== OmpA-like domain-containing protein (PA0833) in Pseudomonas aeruginosa [Q9I5A7] ==

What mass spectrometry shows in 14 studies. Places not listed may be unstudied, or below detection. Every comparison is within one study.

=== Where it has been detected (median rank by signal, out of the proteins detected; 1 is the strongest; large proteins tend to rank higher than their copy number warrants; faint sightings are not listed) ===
- cultured cells [#440 of 2800 (9 studies, middle half 270 to 780)]
- cultured cells (Pseudomonas aeruginosa with Pseudomonas phage WCHPA-P1) [#590 of 3400 (1 study)]
- intracellular in epithelial cells (Pseudomonas aeruginosa with Homo sapiens) [#900 of 4200 (1 study)]
- cultured cells (Pseudomonas aeruginosa with Pseudomonas phage phiKZ) [#880 of 3000 (2 studies, 780 to 980)]

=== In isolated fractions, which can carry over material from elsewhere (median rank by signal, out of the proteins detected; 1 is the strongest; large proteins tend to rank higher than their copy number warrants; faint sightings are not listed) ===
- cultured cells, membranes [#21 of 430 (1 study)]
- cultured cells, extracellular vesicles [#74 of 1500 (2 studies, 72 to 77)]
- cultured cells, cell surface [#95 of 930 (1 study)]

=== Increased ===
- Pseudomonas aeruginosa clinical isolate LESB58 grown in cation-adjusted Mueller-Hinton broth; carbenicillin (4 h) vs untreated 4 h control: 2.9-fold (n=4)
- Pseudomonas aeruginosa cultured in LB medium to early stationary phase; oxaborole-resistant mutant 11 vs wild type: 1.5-fold (n=4)